Title: CD630_02090 – Tagatose 6-phosphate kinase in Clostridioides difficile [Q18CU8]

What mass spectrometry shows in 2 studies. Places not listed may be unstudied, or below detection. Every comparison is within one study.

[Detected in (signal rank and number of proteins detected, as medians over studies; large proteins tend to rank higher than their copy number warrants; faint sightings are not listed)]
cultured cells — #370 of 1500 (2 studies, 210 to 530)
cultured cells (Clostridioides difficile with Agathobacter rectalis) — #640 of 1700 (1 study)

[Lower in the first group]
co-culture with Agathobacter rectalis vs mono-culture [Clostridioides difficile 630 grown anaerobically in mGAM medium]: 4x (n=4)